Scd3 (Acyl-CoA desaturase 3) in Mus musculus [Q99PL7]

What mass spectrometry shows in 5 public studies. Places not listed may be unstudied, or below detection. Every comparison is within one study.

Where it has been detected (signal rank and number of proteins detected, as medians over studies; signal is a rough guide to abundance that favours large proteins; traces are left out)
- Y1 cells — rank 1200 of 3400 (1 study)
- submandibular gland — rank 2000 of 3900 (1 study)
- sublingual gland — rank 2400 of 3900 (1 study)
- forebrain excitatory neurons — rank 2700 of 4700 (1 study)
- immortalized macrophages — rank 2900 of 4900 (1 study)
- AML12 cells — rank 2700 of 4100 (1 study)